Title: Culture medium of human BT-474 breast cancer cells after 500 nM GSK2194069 versus vehicle (positive-mode HILIC)

GSK2194069 selectively inhibits fatty acid synthase (FASN), the enzyme that makes palmitate from acetyl-CoA and malonyl-CoA. BT-474 human breast cancer cells were treated with 500 nM of the drug or with DMSO vehicle for 24 h. The spent RPMI-1640 medium was then analysed by targeted positive-mode LC-MS/MS.

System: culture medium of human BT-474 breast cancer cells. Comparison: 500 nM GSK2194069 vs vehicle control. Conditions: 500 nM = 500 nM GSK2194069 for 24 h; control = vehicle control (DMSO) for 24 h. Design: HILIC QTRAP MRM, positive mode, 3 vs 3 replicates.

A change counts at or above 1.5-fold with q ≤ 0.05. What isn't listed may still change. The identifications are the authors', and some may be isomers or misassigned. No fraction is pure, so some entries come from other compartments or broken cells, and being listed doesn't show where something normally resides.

Of 38 compounds compared, 1 was higher and none lower in “500 nM” than in “control”.

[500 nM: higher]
Choline: 1.5×, q=0.003.

Choline was modestly higher in the medium after treatment. Choline is a building block for phosphatidylcholine, the main membrane phospholipid, which also needs fatty acids.